# Chaetomium thermophilum CTHT_0014300 – Ribosomal RNA-processing protein 43

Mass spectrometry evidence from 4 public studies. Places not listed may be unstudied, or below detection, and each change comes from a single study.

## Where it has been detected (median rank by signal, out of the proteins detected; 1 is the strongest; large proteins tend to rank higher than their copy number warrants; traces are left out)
* cultured cells	rank 2000 of 5000 (1 study)
* mycelium	rank 2000 of 3700 (1 study)

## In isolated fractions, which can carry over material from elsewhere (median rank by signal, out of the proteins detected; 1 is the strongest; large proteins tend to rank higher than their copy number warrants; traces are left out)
* cultured cells, high-molecular-weight SEC fractions	rank 830 of 3000 (1 study)

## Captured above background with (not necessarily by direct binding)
* ribosome-pellet fraction of anti-FLAG pull-downs from Chaetomium thermophilum membranes; SND3-TwinStrep/CCDC47-FLAG pull-down vs wild-type control pull-down, both in the ribosome-pellet fraction: quantified only in SND3/CCDC47 pellet (n=4)